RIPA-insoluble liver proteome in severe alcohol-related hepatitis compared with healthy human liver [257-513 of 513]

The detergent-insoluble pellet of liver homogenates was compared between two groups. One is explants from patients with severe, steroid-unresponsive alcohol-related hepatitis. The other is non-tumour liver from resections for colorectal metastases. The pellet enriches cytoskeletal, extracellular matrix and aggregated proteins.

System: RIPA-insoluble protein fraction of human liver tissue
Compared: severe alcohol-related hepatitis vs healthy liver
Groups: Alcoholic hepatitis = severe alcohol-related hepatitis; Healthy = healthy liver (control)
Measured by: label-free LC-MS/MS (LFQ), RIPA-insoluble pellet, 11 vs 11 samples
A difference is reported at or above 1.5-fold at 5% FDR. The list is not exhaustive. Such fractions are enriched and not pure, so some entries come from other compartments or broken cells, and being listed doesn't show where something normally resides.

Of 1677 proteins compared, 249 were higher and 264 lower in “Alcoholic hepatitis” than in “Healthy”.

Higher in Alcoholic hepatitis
RPS4Y1 | 2.4-fold, 11/11 agree
LDHB | 2.4-fold, 11/11 agree
PKM | 2.4-fold, 11/11 agree
NAMPT | 2.4-fold, 10/11 agree
TDO2 | 2.4-fold, 6/6 agree
RAC1/RAC3 | 2.4-fold, 11/11 agree
ARPC1B | 2.4-fold, 11/11 agree
RPS24 | 2.4-fold, 11/11 agree
ARHGDIB | 2.4-fold, 11/11 agree
CKAP4 | 2.4-fold, 11/11 agree
SLC25A4 | 2.3-fold, 10/10 agree
SLK | 2.3-fold, 9/11 agree
RPL15 | 2.3-fold, 10/10 agree
FLNA | 2.3-fold, 11/11 agree
RPL26L1 | 2.3-fold, 11/11 agree
RPS25 | 2.3-fold, 10/11 agree
PSMB5 | 2.3-fold, 4/4 agree
RPS7 | 2.3-fold, 11/11 agree
SEC62 | 2.3-fold, 10/11 agree
ARHGDIA | 2.3-fold, 11/11 agree
RAB10 | 2.3-fold, 11/11 agree
RNF213 | 2.3-fold, 9/9 agree
COX6B1 | 2.3-fold, 10/11 agree
RAB35 | 2.3-fold, 5/5 agree
RAC2 | 2.2-fold, 11/11 agree
RPL37A | 2.2-fold, 10/11 agree
TES | 2.2-fold, 9/9 agree
HP1BP3 | 2.2-fold, 10/11 agree
RPL14 | 2.2-fold, 11/11 agree
CPT1A | 2.2-fold, 11/11 agree
YARS2 | 2.2-fold, 7/8 agree
RPL18 | 2.2-fold, 10/11 agree
ELANE | 2.2-fold, 9/9 agree
CAP1 | 2.2-fold, 11/11 agree
ANXA11 | 2.2-fold, 11/11 agree
VDAC2 | 2.1-fold, 11/11 agree
ATP1A1 | 2.1-fold, 10/11 agree
TPP1 | 2.1-fold, 10/11 agree
ATP6V1B2 | 2.1-fold, 10/10 agree
GNB1 | 2.1-fold, 11/11 agree
STOM | 2.1-fold, 11/11 agree
RPS2 | 2.1-fold, 10/11 agree
FBLN5 | 2.1-fold, 11/11 agree
GSN | 2.1-fold, 11/11 agree
COL6A3 | 2.1-fold, 11/11 agree
RPL26 | 2.1-fold, 11/11 agree
HLA-DRB1 | 2.1-fold, 10/11 agree
TGM2 | 2.1-fold, 11/11 agree
YWHAZ | 2.1-fold, 11/11 agree
HNRNPL | 2-fold, 10/11 agree
AP2A2 | 2-fold, 8/8 agree
TGFB1I1 | 2-fold, 8/8 agree
LIMS1 | 2-fold, 11/11 agree
RPS23 | 2-fold, 10/11 agree
PAFAH1B1 | 2-fold, 9/9 agree
RPL11 | 2-fold, 11/11 agree
RHOC | 2-fold, 11/11 agree
VDAC3 | 2-fold, 11/11 agree
IDH3G | 2-fold, 8/9 agree
ITGB1 | 2-fold, 11/11 agree
PCMT1 | 2-fold, 8/8 agree
GNAI2 | 1.9-fold, 11/11 agree
GNAI3 | 1.9-fold, 10/11 agree
SLC25A6 | 1.9-fold, 10/10 agree
TAOK3 | 1.9-fold, 10/10 agree
RAB8A | 1.9-fold, 11/11 agree
ACTR3 | 1.9-fold, 11/11 agree
BCAP31 | 1.9-fold, 11/11 agree
GNB2 | 1.9-fold, 11/11 agree
S100A8 | 1.9-fold, 10/11 agree
SQOR | 1.9-fold, 10/11 agree
SRP14 | 1.9-fold, 11/11 agree
CD163 | 1.9-fold, 10/11 agree
GNB4 | 1.9-fold, 11/11 agree
ARHGAP1 | 1.9-fold, 9/11 agree
QARS1 | 1.9-fold, 11/11 agree
LDHA | 1.9-fold, 10/11 agree
RHOA | 1.9-fold, 9/11 agree
IFI16 | 1.8-fold, 9/9 agree
MYH9 | 1.8-fold, 11/11 agree
VDAC1 | 1.8-fold, 11/11 agree
RELA | 1.8-fold, 8/9 agree
CORO1C | 1.8-fold, 8/10 agree
RSL1D1 | 1.8-fold, 6/7 agree
LGALS1 | 1.7-fold, 10/11 agree
PSMD3 | 1.7-fold, 8/10 agree
RAN | 1.7-fold, 11/11 agree
PSMB4 | 1.7-fold, 6/6 agree
DSTN | 1.7-fold, 10/11 agree
RPS17 | 1.7-fold, 9/11 agree
CTSB | 1.7-fold, 10/11 agree
RPL30 | 1.7-fold, 11/11 agree
CFL1 | 1.7-fold, 10/11 agree
MYL12A/MYL12B | 1.7-fold, 10/10 agree
HLA-C | 1.7-fold, 10/11 agree
GANAB | 1.7-fold, 11/11 agree
RPL7A | 1.7-fold, 9/11 agree
RPL6 | 1.7-fold, 10/11 agree
GSR | 1.7-fold, 10/11 agree
TKT | 1.7-fold, 11/11 agree
SLC25A3 | 1.7-fold, 10/11 agree
TLN1 | 1.6-fold, 11/11 agree
ANXA7 | 1.6-fold, 10/11 agree
RPL12 | 1.6-fold, 10/11 agree
EIF4A2 | 1.6-fold, 10/11 agree
GRB2 | 1.6-fold, 11/11 agree
RAP1A | 1.6-fold, 10/11 agree
RAB1B/RAB1C | 1.6-fold, 11/11 agree
TYMP | 1.6-fold, 10/10 agree
RPS3 | 1.6-fold, 11/11 agree
SBDS | 1.5-fold, 8/9 agree
ARPC4 | 1.5-fold, 10/11 agree
SAMHD1 | 1.5-fold, 10/11 agree
CDC42 | 1.5-fold, 11/11 agree
ATP6V1A | 1.5-fold, 10/10 agree
HSD17B4 | 1.5-fold, 10/11 agree
PHB2 | 1.5-fold, 11/11 agree

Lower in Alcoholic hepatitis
EWSR1 | 2.7-fold, 10/10 agree
MIA2 | 2.7-fold, 9/9 agree
POLDIP2 | 2.7-fold, 9/10 agree
PGRMC1 | 2.7-fold, 10/10 agree
FABP1 | 2.7-fold, 9/11 agree
NUMA1 | 2.7-fold, 10/11 agree
HIBADH | 2.7-fold, 5/5 agree
DBT | 2.7-fold, 11/11 agree
CTNND1 | 2.6-fold, 11/11 agree
ECHDC2 | 2.6-fold, 5/5 agree
SEC22B | 2.6-fold, 10/11 agree
CYB5A | 2.6-fold, 10/11 agree
CBS | 2.6-fold, 11/11 agree
ALDOB | 2.6-fold, 11/11 agree
UGT2B10/UGT2B11 | 2.6-fold, 6/6 agree
RABL3 | 2.5-fold, 3/3 agree
CLPX | 2.5-fold, 8/9 agree
ASPDH | 2.5-fold, 6/6 agree
FMO3 | 2.5-fold, 11/11 agree
PKP2 | 2.5-fold, 11/11 agree
FAH | 2.5-fold, 10/11 agree
APOA1 | 2.5-fold, 7/8 agree
F9 | 2.5-fold, 10/10 agree
GRHPR | 2.5-fold, 11/11 agree
GALE | 2.5-fold, 6/6 agree
SLC25A18 | 2.4-fold, 5/5 agree
C4BPA | 2.4-fold, 11/11 agree
DCXR | 2.4-fold, 11/11 agree
NADK2 | 2.4-fold, 11/11 agree
VPS4B | 2.4-fold, 8/8 agree
CAT | 2.4-fold, 11/11 agree
SERPINC1 | 2.4-fold, 10/10 agree
BPHL | 2.4-fold, 10/11 agree
LDHD | 2.4-fold, 10/11 agree
PNPO | 2.4-fold, 7/7 agree
CBR1 | 2.4-fold, 11/11 agree
NHERF2 | 2.4-fold, 11/11 agree
ASGR1 | 2.4-fold, 9/10 agree
PLG | 2.4-fold, 11/11 agree
HBD | 2.4-fold, 9/11 agree
ADK | 2.3-fold, 9/9 agree
EPHX2 | 2.3-fold, 5/5 agree
ACSM1 | 2.3-fold, 7/8 agree
ECI2 | 2.3-fold, 10/11 agree
ENTPD5 | 2.3-fold, 11/11 agree
SLC25A22 | 2.3-fold, 8/8 agree
ACOT1 | 2.3-fold, 10/11 agree
ECHS1 | 2.3-fold, 11/11 agree
SARDH | 2.3-fold, 11/11 agree
CYP2A6/CYP2A7/CYP2A13 | 2.2-fold, 9/9 agree
ACAA2 | 2.2-fold, 11/11 agree
RBM4/RBM4B | 2.2-fold, 7/7 agree
FUBP3 | 2.2-fold, 8/8 agree
HSD17B8 | 2.2-fold, 11/11 agree
FDPS | 2.2-fold, 8/8 agree
HSD17B10 | 2.2-fold, 11/11 agree
DIABLO | 2.2-fold, 7/7 agree
PKLR | 2.2-fold, 11/11 agree
ALDH9A1 | 2.2-fold, 10/11 agree
PAPSS2 | 2.2-fold, 10/11 agree
PCK2 | 2.1-fold, 11/11 agree
UGDH | 2.1-fold, 10/11 agree
DSG2 | 2.1-fold, 10/11 agree
PRDX5 | 2.1-fold, 10/10 agree
FGA | 2.1-fold, 11/11 agree
UGT2B4 | 2.1-fold, 8/8 agree
PCK1 | 2.1-fold, 11/11 agree
CTH | 2.1-fold, 10/11 agree
SRPRA | 2-fold, 5/5 agree
SPTAN1 | 2-fold, 11/11 agree
AMT | 2-fold, 5/5 agree
ATAD3A | 2-fold, 10/11 agree
IVD | 2-fold, 8/9 agree
EEFSEC | 2-fold, 6/6 agree
HSPA9 | 2-fold, 11/11 agree
TTC38 | 2-fold, 6/6 agree
NUDT5 | 2-fold, 7/7 agree
AKR1A1 | 2-fold, 11/11 agree
ACADS | 2-fold, 11/11 agree
GOLGA3 | 2-fold, 7/8 agree
SHMT1 | 1.9-fold, 11/11 agree
PC | 1.9-fold, 11/11 agree
ALDH5A1 | 1.9-fold, 8/8 agree
TNKS1BP1 | 1.9-fold, 10/10 agree
PRKAG1 | 1.9-fold, 9/9 agree
ETHE1 | 1.9-fold, 10/11 agree
MAT2A | 1.9-fold, 9/9 agree
IDH2 | 1.9-fold, 10/11 agree
ATP5PO | 1.9-fold, 10/11 agree
UFL1 | 1.9-fold, 5/5 agree
MATR3 | 1.9-fold, 11/11 agree
IDH1 | 1.9-fold, 11/11 agree
BHMT2 | 1.8-fold, 11/11 agree
SMC1A | 1.8-fold, 8/9 agree
AOX1 | 1.8-fold, 10/11 agree
ACSL1 | 1.8-fold, 10/11 agree
SCP2 | 1.8-fold, 10/11 agree
RPS28 | 1.8-fold, 11/11 agree
SFXN1 | 1.8-fold, 9/11 agree
PCYT2 | 1.8-fold, 11/11 agree
ACADM | 1.8-fold, 10/11 agree
PRDX2 | 1.8-fold, 11/11 agree
GOPC | 1.8-fold, 9/9 agree
PRKAA1 | 1.8-fold, 11/11 agree
ERP29 | 1.8-fold, 7/8 agree
ITIH2 | 1.8-fold, 11/11 agree
RAB18 | 1.7-fold, 11/11 agree
HAGH | 1.7-fold, 7/7 agree
DDB1 | 1.7-fold, 9/9 agree
ATP5F1B | 1.7-fold, 11/11 agree
FLNB | 1.7-fold, 11/11 agree
HNRNPD | 1.7-fold, 10/11 agree
SEPHS2 | 1.7-fold, 8/8 agree
HINT2 | 1.7-fold, 10/10 agree
NIT2 | 1.7-fold, 11/11 agree
SUOX | 1.7-fold, 8/10 agree
SPTBN1 | 1.7-fold, 11/11 agree
DNAJA3 | 1.7-fold, 8/9 agree
PECR | 1.7-fold, 10/11 agree
TUBA1B | 1.7-fold, 11/11 agree
TUBA1C | 1.7-fold, 11/11 agree
FBP1 | 1.7-fold, 9/11 agree
ATP5F1A | 1.7-fold, 11/11 agree
LMNB1 | 1.7-fold, 11/11 agree
EEF1A1P5/EEF1A1 | 1.7-fold, 11/11 agree
ARG1 | 1.6-fold, 10/11 agree
AK3 | 1.6-fold, 11/11 agree
ALDH4A1 | 1.6-fold, 11/11 agree
ASS1 | 1.6-fold, 10/11 agree
KHSRP | 1.6-fold, 10/11 agree
HSDL2 | 1.6-fold, 10/11 agree
COQ5 | 1.6-fold, 7/7 agree
FH | 1.6-fold, 9/11 agree
TUBA1A/TUBA3D/TUBA3C/… | 1.6-fold, 11/11 agree
BAG2 | 1.6-fold, 10/10 agree
HADHB | 1.6-fold, 10/11 agree
HSPB1 | 1.6-fold, 9/11 agree
PSMD9 | 1.6-fold, 4/4 agree
TUBB4A | 1.5-fold, 11/11 agree
TUBB2A | 1.5-fold, 11/11 agree